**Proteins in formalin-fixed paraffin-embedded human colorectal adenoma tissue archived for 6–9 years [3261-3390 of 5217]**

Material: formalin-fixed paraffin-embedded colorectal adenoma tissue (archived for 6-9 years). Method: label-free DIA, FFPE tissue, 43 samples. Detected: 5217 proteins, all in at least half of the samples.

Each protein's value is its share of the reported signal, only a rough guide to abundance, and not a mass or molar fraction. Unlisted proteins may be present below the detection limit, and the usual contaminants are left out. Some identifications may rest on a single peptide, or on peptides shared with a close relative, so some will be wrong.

Rank	Gene name	Name	Amount (ppm)
3261	AP3M1	AP-3 complex subunit mu-1	22
3262	MTFP1	Mitochondrial fission process protein 1	22
3263	APOL2	Apolipoprotein L2	22
3264	DGAT1	Diacylglycerol O-acyltransferase 1	22
3265	SPG11	Spatacsin	22
3266	PDPK1	3-phosphoinositide-dependent protein kinase 1	22
3267	RRP15	RRP15-like protein	22
3268	COPS5	COP9 signalosome complex subunit 5	22
3269	GIGYF2	GRB10-interacting GYF protein 2	22
3270	BACE2	Beta-secretase 2	22
3271	DAB2	Disabled homolog 2	22
3272	ILVBL	2-hydroxyacyl-CoA lyase 2	22
3273	RPAP3	RNA polymerase II-associated protein 3	22
3274	PRPS1	Ribose-phosphate pyrophosphokinase 1	22
3275	LNPEP	Leucyl-cystinyl aminopeptidase	22
3276	NCF2	Neutrophil cytosol factor 2	22
3277	POGLUT1	Protein O-glucosyltransferase 1	22
3278	CRNKL1	Crooked neck-like protein 1	22
3279	HAT1	Histone acetyltransferase type B catalytic subunit	22
3280	LEMD3	Inner nuclear membrane protein Man1	22
3281	WDR82	WD repeat-containing protein 82	22
3282	HSD17B11	Estradiol 17-beta-dehydrogenase 11	22
3283	TFIP11	Tuftelin-interacting protein 11	21
3284	DDC	Aromatic-L-amino-acid decarboxylase	21
3285	VCAN	Versican core protein	21
3286	NIFK	MKI67 FHA domain-interacting nucleolar phosphoprotein	21
3287	ARSD	Arylsulfatase D	21
3288	NOB1	RNA-binding protein NOB1	21
3289	AACS	Acetoacetyl-CoA synthetase	21
3290	NECTIN2	Nectin-2	21
3291	DNAJC7	DnaJ homolog subfamily C member 7	21
3292	FLYWCH2	FLYWCH family member 2	21
3293	NKAIN4	Sodium/potassium-transporting ATPase subunit beta-1-interacting protein 4	21
3294	PDK2	[Pyruvate dehydrogenase (acetyl-transferring)] kinase isozyme 2, mitochondrial	21
3295	FILIP1L	Filamin A-interacting protein 1-like	21
3296	ACBD5	Acyl-CoA-binding domain-containing protein 5	21
3297	RTN3	Reticulon-3	21
3298	NMD3	60S ribosomal export protein NMD3	21
3299	TIMM10	Mitochondrial import inner membrane translocase subunit Tim10	21
3300	GUK1	Guanylate kinase	21
3301	TBK1	Serine/threonine-protein kinase TBK1	21
3302	PDXP	Chronophin	21
3303	ADISSP	Adipose-secreted signaling protein	21
3304	STX8	Syntaxin-8	21
3305	PPP6R1	Serine/threonine-protein phosphatase 6 regulatory subunit 1	21
3306	ASCC3	Activating signal cointegrator 1 complex subunit 3	21
3307	RBM7	RNA-binding protein 7	21
3308	TMEM33	Transmembrane protein 33	21
3309	POLR2A	DNA-directed RNA polymerase II subunit RPB1	21
3310	NDUFS6	NADH dehydrogenase [ubiquinone] iron-sulfur protein 6, mitochondrial	21
3311	YY1	Transcriptional repressor protein YY1	21
3312	LZTFL1	Leucine zipper transcription factor-like protein 1	21
3313	PDZD11	PDZ domain-containing protein 11	21
3314	RAB27B	Ras-related protein Rab-27B	21
3315	TSR1	Pre-rRNA-processing protein TSR1 homolog	21
3316	JTB	Protein JTB	21
3317	SMPD3	Sphingomyelin phosphodiesterase 3	21
3318	SNX7	Sorting nexin-7	21
3319	NEU1	Sialidase-1	21
3320	TMT1B	Thiol S-methyltransferase TMT1B	21
3321	LPCAT1	Lysophosphatidylcholine acyltransferase 1	21
3322	NBN	Nibrin	21
3323	AKAP8	A-kinase anchor protein 8	21
3324	USP15	Ubiquitin carboxyl-terminal hydrolase 15	21
3325	COG2	Conserved oligomeric Golgi complex subunit 2	21
3326	ATP8A1	Phospholipid-transporting ATPase IA	21
3327	GSK3B	Glycogen synthase kinase-3 beta	21
3328	BLMH	Bleomycin hydrolase	21
3329	TAPBPL	Tapasin-related protein	21
3330	RELCH	RAB11-binding protein RELCH	21
3331	LY75	Lymphocyte antigen 75	21
3332	PHLDB1	Pleckstrin homology-like domain family B member 1	21
3333	BABAM2	BRISC and BRCA1-A complex member 2	21
3334	KIF2A	Kinesin-like protein KIF2A	21
3335	CTPS1	CTP synthase 1	21
3336	PGM5	Phosphoglucomutase-like protein 5	21
3337	C19orf25	UPF0449 protein C19orf25	21
3338	TACC2	Transforming acidic coiled-coil-containing protein 2	21
3339	RING1	E3 ubiquitin-protein ligase RING1	21
3340	C1R	Complement C1r subcomponent	21
3341	AATF	Protein AATF	21
3342	UTP14A	U3 small nucleolar RNA-associated protein 14 homolog A	21
3343	EXOC1	Exocyst complex component 1	21
3344	PATL1	Protein PAT1 homolog 1	21
3345	PEA15	Astrocytic phosphoprotein PEA-15	21
3346	SERF2	Small EDRK-rich factor 2	21
3347	SLC66A3	Solute carrier family 66 member 3	21
3348	RB1	Retinoblastoma-associated protein	21
3349	HAX1	HCLS1-associated protein X-1	21
3350	TRIP6	Thyroid receptor-interacting protein 6	21
3351	HYPK	Huntingtin-interacting protein K	21
3352	PXN	Paxillin	21
3353	RAB4B	Ras-related protein Rab-4B	21
3354	NUFIP2	FMR1-interacting protein NUFIP2	21
3355	CHCHD6	MICOS complex subunit MIC25	21
3356	MAP2K1	Dual specificity mitogen-activated protein kinase kinase 1	21
3357	COG7	Conserved oligomeric Golgi complex subunit 7	21
3358	CTPS2	CTP synthase 2	21
3359	NMRAL1	NmrA-like family domain-containing protein 1	21
3360	ZNF185	Zinc finger protein 185	21
3361	PAK4	Serine/threonine-protein kinase PAK 4	21
3362	PAPOLA	Poly(A) polymerase alpha	21
3363	LSM1	U6 snRNA-associated Sm-like protein LSm1	21
3364	ARHGAP4	Rho GTPase-activating protein 4	21
3365	MT-ND4	NADH-ubiquinone oxidoreductase chain 4	21
3366	SUOX	Sulfite oxidase, mitochondrial	21
3367	DBR1	Lariat debranching enzyme	21
3368	SDC4	Syndecan-4	21
3369	HSBP1	Heat shock factor-binding protein 1	21
3370	ARHGEF2	Rho guanine nucleotide exchange factor 2	21
3371	KPNA1	Importin subunit alpha-5	21
3372	CDS2	Phosphatidate cytidylyltransferase 2	21
3373	WTAP	Pre-mRNA-splicing regulator WTAP	20
3374	CDC73	Parafibromin	20
3375	RALBP1	RalA-binding protein 1	20
3376	MRPS14	Small ribosomal subunit protein uS14m	20
3377	DOCK5	Dedicator of cytokinesis protein 5	20
3378	PANK4	4'-phosphopantetheine phosphatase	20
3379	BYSL	Bystin	20
3380	TACO1	Translational activator of cytochrome c oxidase 1	20
3381	NFS1	Cysteine desulfurase	20
3382	ATXN3	Ataxin-3	20
3383	DAB2IP	Disabled homolog 2-interacting protein	20
3384	LSM14A	Protein LSM14 homolog A	20
3385	CAPS	Calcyphosin	20
3386	SNX4	Sorting nexin-4	20
3387	ELOA	Elongin-A	20
3388	PICK1	PRKCA-binding protein	20
3389	OAS3	2'-5'-oligoadenylate synthase 3	20
3390	SMC2	Structural maintenance of chromosomes protein 2	20